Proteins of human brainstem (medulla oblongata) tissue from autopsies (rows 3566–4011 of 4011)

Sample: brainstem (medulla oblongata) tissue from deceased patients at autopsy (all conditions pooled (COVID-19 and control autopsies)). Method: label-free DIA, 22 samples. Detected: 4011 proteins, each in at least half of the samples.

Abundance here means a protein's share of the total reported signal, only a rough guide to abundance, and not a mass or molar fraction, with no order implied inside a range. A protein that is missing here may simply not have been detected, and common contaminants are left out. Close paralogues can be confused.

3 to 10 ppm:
- ACBD5, Acyl-CoA-binding domain-containing protein 5
- ACHE, Acetylcholinesterase
- ANO8, Anoctamin-8
- ARAF, Serine/threonine-protein kinase A-Raf
- ARFGAP2, ADP-ribosylation factor GTPase-activating protein 2
- ARHGAP23, Rho GTPase-activating protein 23
- ATP13A1, Endoplasmic reticulum transmembrane helix translocase
- BAIAP3, BAI1-associated protein 3
- BRK1, Protein BRICK1
- BTN2A1, Butyrophilin subfamily 2 member A1
- CAMKV, CaM kinase-like vesicle-associated protein
- CAND2, Cullin-associated NEDD8-dissociated protein 2
- CDC42EP4, Cdc42 effector protein 4
- CHGA, Chromogranin-A
- CHUK, Inhibitor of nuclear factor kappa-B kinase subunit alpha
- COMMD7, COMM domain-containing protein 7
- COX15, Heme A synthase COX15
- CSNK1G3, Casein kinase I isoform gamma-3
- CYBA, Cytochrome b-245 light chain
- DENND5A, DENN domain-containing protein 5A
- DERA, Deoxyribose-phosphate aldolase
- DNAJC3, DnaJ homolog subfamily C member 3
- DUSP22, Dual specificity protein phosphatase 22
- EMC3, ER membrane protein complex subunit 3
- FAM234A, Protein FAM234A
- FAR1, Fatty acyl-CoA reductase 1
- FOLR2, Folate receptor beta
- FUBP1, Far upstream element-binding protein 1
- GBP2, Guanylate-binding protein 2
- GIMAP4, GTPase IMAP family member 4
- GPC4, Glypican-4
- GPT2, Alanine aminotransferase 2
- HID1, Protein HID1
- HIGD1A, HIG1 domain family member 1A, mitochondrial
- INPP5K, Inositol polyphosphate 5-phosphatase K
- INPPL1, Phosphatidylinositol 3,4,5-trisphosphate 5-phosphatase 2
- KCNA6, Potassium voltage-gated channel subfamily A member 6
- KLHL22, Kelch-like protein 22
- MAP7, Ensconsin
- MBOAT2, Membrane-bound glycerophospholipid O-acyltransferase 2
- MOB3A, MOB kinase activator 3A
- MRPS31, Small ribosomal subunit protein mS31
- MTMR7, Phosphatidylinositol-3-phosphate phosphatase MTMR7
- NCBP1, Nuclear cap-binding protein subunit 1
- NIPA1, Magnesium transporter NIPA1
- NUP155, Nuclear pore complex protein Nup155
- NUP205, Nuclear pore complex protein Nup205
- OXNAD1, Oxidoreductase NAD-binding domain-containing protein 1
- PDIA2, Protein disulfide-isomerase A2
- PIK3CA, Phosphatidylinositol 4,5-bisphosphate 3-kinase catalytic subunit alpha isoform
- PLD2, Phospholipase D2
- PLXNA1, Plexin-A1
- PNMA8B, Paraneoplastic antigen-like protein 8B
- POLR2B, DNA-directed RNA polymerase II subunit RPB2
- POLR2H, DNA-directed RNA polymerases I, II, and III subunit RPABC3
- PTPN9, Tyrosine-protein phosphatase non-receptor type 9
- PVR, Poliovirus receptor
- PYM1, Partner of Y14 and mago
- RAPGEF4, Rap guanine nucleotide exchange factor 4
- RNF14, E3 ubiquitin-protein ligase RNF14
- RNF141, RING finger protein 141
- RNF213, E3 ubiquitin-protein ligase RNF213
- RUNDC3A, RUN domain-containing protein 3A
- SCN3B, Sodium channel regulatory subunit beta-3
- SEC23IP, SEC23-interacting protein
- SEMA4D, Semaphorin-4D
- SLC25A44, Solute carrier family 25 member 44
- SMARCA5, SWI/SNF-related matrix-associated actin-dependent regulator of chromatin subfamily A member 5
- SMARCC2, SWI/SNF complex subunit SMARCC2
- SNRNP40, U5 small nuclear ribonucleoprotein 40 kDa protein
- SPIRE1, Protein spire homolog 1
- SPOCK1, Testican-1
- SRP19, Signal recognition particle 19 kDa protein
- SSH3, Protein phosphatase Slingshot homolog 3
- STK4/STK3, Serine/threonine-protein kinase 4
- STX8, Syntaxin-8
- SUPT16H, FACT complex subunit SPT16
- TCEAL6, Transcription elongation factor A protein-like 6
- TOP2B, DNA topoisomerase 2-beta
- TTC38, Tetratricopeptide repeat protein 38
- TTYH3, Protein tweety homolog 3
- USP32, Ubiquitin carboxyl-terminal hydrolase 32
- VPS25, Vacuolar protein-sorting-associated protein 25
- WDR41, WD repeat-containing protein 41
- YIPF5, Protein YIPF5
- ZRANB2, Zinc finger Ran-binding domain-containing protein 2

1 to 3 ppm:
- ABCG2, Broad substrate specificity ATP-binding cassette transporter ABCG2
- ACOX2, Peroxisomal acyl-coenzyme A oxidase 2
- ACVR1, Activin receptor type-1
- AGO3/AGO1, Protein argonaute-3
- AHSG, Alpha-2-HS-glycoprotein
- ALDH1A3, Retinaldehyde dehydrogenase 3
- ALG11, GDP-Man:Man(3)GlcNAc(2)-PP-Dol alpha-1,2-mannosyltransferase
- ALOX5, Polyunsaturated fatty acid 5-lipoxygenase
- ANKIB1, Ankyrin repeat and IBR domain-containing protein 1
- ANKRD13A, Ankyrin repeat domain-containing protein 13A
- ANKRD44, Serine/threonine-protein phosphatase 6 regulatory ankyrin repeat subunit B
- ANPEP, Aminopeptidase N
- APBB1IP, Amyloid beta A4 precursor protein-binding family B member 1-interacting protein
- APLP2, Amyloid beta precursor like protein 2
- ARFIP1, Arfaptin-1
- ARHGAP17, Rho GTPase-activating protein 17
- ARHGEF11, Rho guanine nucleotide exchange factor 11
- ARHGEF17, Rho guanine nucleotide exchange factor 17
- ARL6, ADP-ribosylation factor-like protein 6
- ARRB2, Beta-arrestin-2
- ASAP2, Arf-GAP with SH3 domain, ANK repeat and PH domain-containing protein 2
- ASPSCR1, Tether containing UBX domain for GLUT4
- ATL2, Atlastin-2
- ATP11A, Phospholipid-transporting ATPase IH
- BABAM2, BRISC and BRCA1-A complex member 2
- BECN1, Beclin-1
- BORCS6, BLOC-1-related complex subunit 6
- BTBD17, BTB/POZ domain-containing protein 17
- C1R, Complement C1r subcomponent
- C1S, Complement C1s subcomponent
- CACHD1, VWFA and cache domain-containing protein 1
- CAMK4, Calcium/calmodulin-dependent protein kinase type IV
- CDH6, Cadherin-6
- CDKN1B, Cyclin-dependent kinase inhibitor 1B
- CDS1, Phosphatidate cytidylyltransferase 1
- CEP41, Centrosomal protein of 41 kDa
- CERT1, Ceramide transfer protein
- CFI, Complement factor I
- CHCHD4, Mitochondrial intermembrane space import and assembly protein 40
- CHKB, Choline/ethanolamine kinase
- CIAO2A, Cytosolic iron-sulfur assembly component 2A
- CIT, Citron Rho-interacting kinase
- CLCN3, H(+)/Cl(-) exchange transporter 3
- CLVS2, Clavesin-2
- CNBP, CCHC-type zinc finger nucleic acid binding protein
- CNOT1, CCR4-NOT transcription complex subunit 1
- COMMD10, COMM domain-containing protein 10
- COMMD4, COMM domain-containing protein 4
- COMMD5, COMM domain-containing protein 5
- CSTF3, Cleavage stimulation factor subunit 3
- CXorf38, Uncharacterized protein CXorf38
- DAAM1, Disheveled-associated activator of morphogenesis 1
- DCPS, m7GpppX diphosphatase
- DDI2, Protein DDI1 homolog 2
- DDX46, Probable ATP-dependent RNA helicase DDX46
- DGKG, Diacylglycerol kinase gamma
- DHRS1, Dehydrogenase/reductase SDR family member 1
- DHRS13, Dehydrogenase/reductase SDR family member 13
- DHX36, ATP-dependent DNA/RNA helicase DHX36
- DIAPH1, Protein diaphanous homolog 1
- DIS3L2, DIS3-like exonuclease 2
- DNAJB14, DnaJ homolog subfamily B member 14
- DNAJC8, DnaJ homolog subfamily C member 8
- DOCK2, Dedicator of cytokinesis protein 2
- DOCK3, Dedicator of cytokinesis protein 3
- DYRK1A, Dual specificity tyrosine-phosphorylation-regulated kinase 1A
- ECE1, Endothelin-converting enzyme 1
- EFL1, Elongation factor-like GTPase 1
- EHBP1, EH domain-binding protein 1
- EIF4E2, Eukaryotic translation initiation factor 4E type 2
- ELOVL1, Very long chain fatty acid elongase 1
- EMILIN1, EMILIN-1
- ENPP4, Bis(5'-adenosyl)-triphosphatase ENPP4
- ERBIN, Erbin
- EVI2A, Protein EVI2A
- FAM114A2, Protein FAM114A2
- FAM234B, Protein FAM234B
- FHIP2A, FHF complex subunit HOOK interacting protein 2A
- FNBP1L, Formin-binding protein 1-like
- FOCAD, Focadhesin
- FRYL, Protein furry homolog-like
- FUBP3, Far upstream element-binding protein 3
- GAB2, GRB2-associated-binding protein 2
- GABARAP/GABARAPL2/GABARAPL1, Gamma-aminobutyric acid receptor-associated protein
- GAS7, Growth arrest-specific protein 7
- GJB6, Gap junction beta-6 protein
- GLYR1, Cytokine-like nuclear factor N-PAC
- GNPNAT1, Glucosamine 6-phosphate N-acetyltransferase
- GOLIM4, Golgi integral membrane protein 4
- GOLM1, Golgi membrane protein 1
- GPRIN1, G protein-regulated inducer of neurite outgrowth 1
- GRIA4, Glutamate receptor 4
- GUSB, Beta-glucuronidase
- HCLS1, Hematopoietic lineage cell-specific protein
- HCN1, Potassium/sodium hyperpolarization-activated cyclic nucleotide-gated channel 1
- HERC1, Probable E3 ubiquitin-protein ligase HERC1
- HIKESHI, Protein Hikeshi
- HMBS, Porphobilinogen deaminase
- HNRNPAB, Heterogeneous nuclear ribonucleoprotein A/B
- HOMER3, Homer protein homolog 3
- HRG, Histidine-rich glycoprotein
- ICOSLG, ICOS ligand
- IGF2R, Cation-independent mannose-6-phosphate receptor
- IGFBP7, Insulin-like growth factor-binding protein 7
- IGKV3-15, Immunoglobulin kappa variable 3-15
- IGSF9B, Protein turtle homolog B
- INPP4B, Inositol polyphosphate 4-phosphatase type II
- INPP5D, Phosphatidylinositol 3,4,5-trisphosphate 5-phosphatase 1
- IP6K1, Inositol hexakisphosphate kinase 1
- IQSEC3, IQ motif and SEC7 domain-containing protein 3
- IRS2, Insulin receptor substrate 2
- ISCA2, Iron-sulfur cluster assembly 2 homolog, mitochondrial
- ITIH3, Inter-alpha-trypsin inhibitor heavy chain H3
- KATNAL1, Katanin p60 ATPase-containing subunit A-like 1
- KCMF1, E3 ubiquitin-protein ligase KCMF1
- KIF3B, Kinesin-like protein KIF3B
- KNDC1, Kinase non-catalytic C-lobe domain-containing protein 1
- LMBRD2, G-protein coupled receptor-associated protein LMBRD2
- LMF1, Lipase maturation factor 1
- LPCAT4, Lysophospholipid acyltransferase LPCAT4
- LSM6, U6 snRNA-associated Sm-like protein LSm6
- MAP4K2, Mitogen-activated protein kinase kinase kinase kinase 2
- MARK3, MAP/microtubule affinity-regulating kinase 3
- MCU, Calcium uniporter protein, mitochondrial
- Mgu, Uroporphyrinogen-III synthase
- MIA2, Melanoma inhibitory activity protein 2
- MIA3, Transport and Golgi organization protein 1 homolog
- MINDY2, Ubiquitin carboxyl-terminal hydrolase MINDY-2
- MRPL44, Large ribosomal subunit protein mL44
- MRPL48, Large ribosomal subunit protein mL48
- MRPS18B, Small ribosomal subunit protein mS40
- MRPS23, Small ribosomal subunit protein mS23
- MRPS30, Large ribosomal subunit protein mL65
- MRRF, Ribosome-recycling factor, mitochondrial
- MTHFD1L, Monofunctional C1-tetrahydrofolate synthase, mitochondrial
- MXRA7, Matrix-remodeling-associated protein 7
- MYCBP2, E3 ubiquitin-protein ligase MYCBP2
- MYEF2, Myelin expression factor 2
- MYO9B, Unconventional myosin-IXb
- NADSYN1, Glutamine-dependent NAD(+) synthetase
- NDE1, Nuclear distribution protein nudE homolog 1
- NDUFA3, NADH dehydrogenase [ubiquinone] 1 alpha subcomplex subunit 3
- NECAB1, N-terminal EF-hand calcium-binding protein 1
- NGFR, Tumor necrosis factor receptor superfamily member 16
- NIBAN1, Protein Niban 1
- NME7, Nucleoside diphosphate kinase homolog 7
- NRP2, Neuropilin-2
- NSUN2, RNA cytosine C(5)-methyltransferase NSUN2
- NUB1, NEDD8 ultimate buster 1
- NUBPL, Iron-sulfur cluster transfer protein NUBPL
- NUDT12, NAD-capped RNA hydrolase NUDT12
- NUP210, Nuclear pore membrane glycoprotein 210
- NXN, Nucleoredoxin
- OCIAD2, OCIA domain-containing protein 2
- OSBPL11, Oxysterol-binding protein-related protein 11
- OSBPL6, Oxysterol-binding protein-related protein 6
- PABPN1, Polyadenylate-binding protein 2
- PAQR8, Membrane progestin receptor beta
- PCLO, Protein piccolo
- PCYT1A, Choline-phosphate cytidylyltransferase A
- PDCL3, Phosducin-like protein 3
- PDE2A, cGMP-dependent 3',5'-cyclic phosphodiesterase
- PDGFRB, Platelet-derived growth factor receptor beta
- PDS5B, Sister chromatid cohesion protein PDS5 homolog B
- PEX19, Peroxisomal biogenesis factor 19
- PFKFB3, 6-phosphofructo-2-kinase/fructose-2,6-bisphosphatase 3
- PHLDB1, Pleckstrin homology-like domain family B member 1
- PHLPP1, PH domain leucine-rich repeat-containing protein phosphatase 1
- PIP5KL1, Phosphatidylinositol 4-phosphate 5-kinase-like protein 1
- PKN1, Serine/threonine-protein kinase N1
- PLEKHA1, Pleckstrin homology domain-containing family A member 1
- PLEKHA2, Pleckstrin homology domain-containing family A member 2
- PLEKHA5, Pleckstrin homology domain-containing family A member 5
- PLG, Plasminogen
- PMM1, Phosphomannomutase 1
- PPFIA1, Liprin-alpha-1
- PPFIA4, Liprin-alpha-4
- PPP1R12B, Protein phosphatase 1 regulatory subunit 12B
- PPP1R12C, Protein phosphatase 1 regulatory subunit 12C
- PPP6R1, Serine/threonine-protein phosphatase 6 regulatory subunit 1
- PRKCI, Protein kinase C iota type
- PRPF31, U4/U6 small nuclear ribonucleoprotein Prp31
- PSMB10, Proteasome subunit beta type-10
- PSMG1, Proteasome assembly chaperone 1
- PTRH2, Peptidyl-tRNA hydrolase 2, mitochondrial
- QTRT1, Queuine tRNA-ribosyltransferase catalytic subunit 1
- RAB33A, Ras-related protein Rab-33A
- RAB37, Ras-related protein Rab-37
- RABGAP1L, Rab GTPase-activating protein 1-like
- RB1CC1, RB1-inducible coiled-coil protein 1
- RBM25, RNA-binding protein 25
- RCSD1, CapZ-interacting protein
- RELL2, RELT-like protein 2
- RHOBTB3, Rho-related BTB domain-containing protein 3
- RIPOR1, Rho family-interacting cell polarization regulator 1
- RNF214, RING finger protein 214
- ROBO2, Roundabout homolog 2
- RPAP1, RNA polymerase II-associated protein 1
- RUFY1, RUN and FYVE domain-containing protein 1
- RYR2, Ryanodine receptor 2
- SARM1, NAD(+) hydrolase SARM1
- SART1, U4/U6.U5 tri-snRNP-associated protein 1
- SCN2A, Sodium channel protein type 2 subunit alpha
- SCO2, Protein SCO2 homolog, mitochondrial
- SCPEP1, Retinoid-inducible serine carboxypeptidase
- SCRN3, Secernin-3
- SEC11C, Signal peptidase complex catalytic subunit SEC11C
- SERBP1, SERPINE1 mRNA-binding protein 1
- SGCE, Epsilon-sarcoglycan
- SH3PXD2A, SH3 and PX domain-containing protein 2A
- SLC12A4, Solute carrier family 12 member 4
- SLC12A6, Solute carrier family 12 member 6
- SLC16A7, Monocarboxylate transporter 2
- SLC2A5, Solute carrier family 2, facilitated glucose transporter member 5
- SLC39A14, Metal cation symporter ZIP14
- SLC43A2, Large neutral amino acids transporter small subunit 4
- SLCO2B1, Solute carrier organic anion transporter family member 2B1
- SLIRP, SRA stem-loop-interacting RNA-binding protein, mitochondrial
- SMPD3, Sphingomyelin phosphodiesterase 3
- SNU13, NHP2-like protein 1
- SNX8, Sorting nexin-8
- SPHK2, Sphingosine kinase 2
- SRPRA, Signal recognition particle receptor subunit alpha
- STX18, Syntaxin-18
- SUN1, SUN domain-containing protein 1
- SYNPO2, Synaptopodin-2
- SYT3, Synaptotagmin-3
- TAOK3, Serine/threonine-protein kinase TAO3
- TAP2, Antigen peptide transporter 2
- TAX1BP1, Tax1-binding protein 1
- TBC1D13, TBC1 domain family member 13
- TBC1D4, TBC1 domain family member 4
- TBC1D5, TBC1 domain family member 5
- TBCEL, Tubulin-specific chaperone cofactor E-like protein
- TBL1XR1, F-box-like/WD repeat-containing protein TBL1XR1
- TCF25, Ribosome quality control complex subunit TCF25
- TCOF1, Treacle protein
- TECPR1, Tectonin beta-propeller repeat-containing protein 1
- TECPR2, Tectonin beta-propeller repeat-containing protein 2
- TERF2IP, Telomeric repeat-binding factor 2-interacting protein 1
- TEX2, Testis-expressed protein 2
- THBS1, Thrombospondin-1
- TMEM231, Transmembrane protein 231
- TMEM263, Transmembrane protein 263
- TMEM9, Proton-transporting V-type ATPase complex assembly regulator TMEM9
- TMUB1, Transmembrane and ubiquitin-like domain-containing protein 1
- TPBG, Trophoblast glycoprotein
- TRAPPC10, Trafficking protein particle complex subunit 10
- TRIM47, E3 ubiquitin-protein ligase TRIM47
- TRIM9, E3 ubiquitin-protein ligase TRIM9
- TRIO, Triple functional domain protein
- TSC1, Hamartin
- TSC22D2, TSC22 domain family protein 2
- TTC19, Tetratricopeptide repeat protein 19, mitochondrial
- TXLNA, Alpha-taxilin
- UAP1, UDP-N-acetylhexosamine pyrophosphorylase
- UBAC1, Ubiquitin-associated domain-containing protein 1
- UBASH3B, Ubiquitin-associated and SH3 domain-containing protein B
- USP4, Ubiquitin carboxyl-terminal hydrolase 4
- VASP, Vasodilator-stimulated phosphoprotein
- VIPAS39, Spermatogenesis-defective protein 39 homolog
- VPS13D, Intermembrane lipid transfer protein VPS13D
- VPS8, Vacuolar protein sorting-associated protein 8 homolog
- WDFY2, WD repeat and FYVE domain-containing protein 2
- WDR26, WD repeat-containing protein 26
- WDR5, WD repeat-containing protein 5
- YBX3, Y-box-binding protein 3
- YTHDF1, YTH domain-containing family protein 1
- ZNF512, Zinc finger protein 512
- ZPR1, Zinc finger protein ZPR1
- ZYG11B, Protein zyg-11 homolog B

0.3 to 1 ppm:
- AASS, Alpha-aminoadipic semialdehyde synthase, mitochondrial
- ABCA1/ABCA2, Phospholipid-transporting ATPase ABCA1
- ADH1A, Alcohol dehydrogenase 1A
- AJM1, Apical junction component 1 homolog
- ANKRD13D, Ankyrin repeat domain-containing protein 13D
- ARAP2, Arf-GAP with Rho-GAP domain, ANK repeat and PH domain-containing protein 2
- ARHGEF10L, Rho guanine nucleotide exchange factor 10-like protein
- ARL6IP4, ADP-ribosylation factor-like protein 6-interacting protein 4
- ATXN2L, Ataxin-2-like protein
- BRAP, BRCA1-associated protein
- C17orf100, Uncharacterized protein C17orf100
- CARMIL2, Capping protein, Arp2/3 and myosin-I linker protein 2
- CELF1, CUGBP Elav-like family member 1
- CHD4, Chromodomain-helicase-DNA-binding protein 4
- CPSF1, Cleavage and polyadenylation specificity factor subunit 1
- CTIF, CBP80/20-dependent translation initiation factor
- DFFA, DNA fragmentation factor subunit alpha
- DGKI, Diacylglycerol kinase iota
- DGKZ, Diacylglycerol kinase zeta
- ERC2, ERC protein 2
- FADS2, Acyl-CoA 6-desaturase
- FAM210B, Protein FAM210B, mitochondrial
- FBXO6, F-box only protein 6
- FER, Tyrosine-protein kinase Fer
- FMN2, Formin-2
- FMR1, Fragile X messenger ribonucleoprotein 1
- GABBR2, Gamma-aminobutyric acid type B receptor subunit 2
- GIT2, ARF GTPase-activating protein GIT2
- HCCS, Holocytochrome c-type synthase
- HECW1, E3 ubiquitin-protein ligase HECW1
- HECW2, E3 ubiquitin-protein ligase HECW2
- HNRNPLL, Heterogeneous nuclear ribonucleoprotein L-like
- KANK2, KN motif and ankyrin repeat domain-containing protein 2
- KANK4, KN motif and ankyrin repeat domain-containing protein 4
- KCNC1, Voltage-gated potassium channel KCNC1
- LLGL2, LLGL scribble cell polarity complex component 2
- LRBA, Lipopolysaccharide-responsive and beige-like anchor protein
- LRRC8D, Volume-regulated anion channel subunit LRRC8D
- LRRFIP1, Leucine-rich repeat flightless-interacting protein 1
- LRRFIP2, Leucine-rich repeat flightless-interacting protein 2
- METTL26, Methyltransferase-like 26
- MIOS, GATOR2 complex protein MIOS
- NGLY1, Peptide-N(4)-(N-acetyl-beta-glucosaminyl)asparagine amidase
- NOLC1, Nucleolar and coiled-body phosphoprotein 1
- NOMO3/NOMO2, BOS complex subunit NOMO3
- NT5C1A, Cytosolic 5'-nucleotidase 1A
- NUP214, Nuclear pore complex protein Nup214
- NUP37, Nucleoporin Nup37
- NUP88, Nuclear pore complex protein Nup88
- OTUD6B, Deubiquitinase OTUD6B
- PARP4, Protein mono-ADP-ribosyltransferase PARP4
- PCDH10, Protocadherin-10
- PCSK1, Neuroendocrine convertase 1
- PDCL, Phosducin-like protein
- PIK3C2A, Phosphatidylinositol 4-phosphate 3-kinase C2 domain-containing subunit alpha
- PML, Protein PML
- PPP1R9A, Neurabin-1
- PRKAB1, 5'-AMP-activated protein kinase subunit beta-1
- RALBP1, RalA-binding protein 1
- RASAL1, RasGAP-activating-like protein 1
- RBCK1, RanBP-type and C3HC4-type zinc finger-containing protein 1
- RBM15, RNA-binding protein 15
- RGS10, Regulator of G-protein signaling 10
- RGS3, Regulator of G-protein signaling 3
- RNASE1, Ribonuclease pancreatic
- RTF2, Replication termination factor 2
- RTN4IP1, NAD(P)H oxidoreductase RTN4IP1, mitochondrial
- SAFB, Scaffold attachment factor B1
- SEZ6L, Seizure 6-like protein
- SF3A1, Splicing factor 3A subunit 1
- SHROOM2, Protein Shroom2
- SLC39A6, Zinc transporter ZIP6
- SLC4A10, Sodium-driven chloride bicarbonate exchanger
- SPAST, Spastin
- STK33, Serine/threonine-protein kinase 33
- TBL2, Transducin beta-like protein 2
- THUMPD3, tRNA (guanine(6)-N(2))-methyltransferase THUMP3
- TMEM143, Transmembrane protein 143
- TNIK, TRAF2 and NCK-interacting protein kinase
- TP53I11, Tumor protein p53-inducible protein 11
- TRAF2, TNF receptor-associated factor 2
- TRIP12, E3 ubiquitin-protein ligase TRIP12
- USP31, Ubiquitin carboxyl-terminal hydrolase 31

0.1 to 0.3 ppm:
- BICD2, Protein bicaudal D homolog 2
- GOLGA2, Golgin subfamily A member 2
- MSH6, DNA mismatch repair protein Msh6
- NLGN3, Neuroligin-3
- SIPA1L1/SIPA1L2, Signal-induced proliferation-associated 1-like protein 1
- TIMM9, Mitochondrial import inner membrane translocase subunit Tim9